# Mus musculus Zinc finger protein 367 (Znf367)

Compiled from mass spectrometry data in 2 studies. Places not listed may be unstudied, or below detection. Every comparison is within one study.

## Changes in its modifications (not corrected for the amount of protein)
* S113 phosphorylation (Q0VDT2): ULK1/ULK2 double knockout mouse embryonic fibroblasts; HBSS starvation (1 h) vs fed DMEM, in ULK1-re-expressing cells: 1.6x lower (n=5)
* S113 phosphorylation (Q0VDT2): mouse NIH3T3 cell clones stably expressing human Erk1; day 3 vs day 1 after plating, wild-type Erk1: 2.7x lower (n=3)
* S113 phosphorylation (Q0VDT2): mouse NIH3T3 cell clones stably expressing human Erk1; day 3 vs day 1 after plating, Erk1 R84H: 2x lower (n=3)
* S300 phosphorylation (Q0VDT2): ULK1/ULK2 double knockout mouse embryonic fibroblasts; HBSS starvation (1 h) vs fed DMEM, in ULK1-re-expressing cells: 1.6x lower (n=5)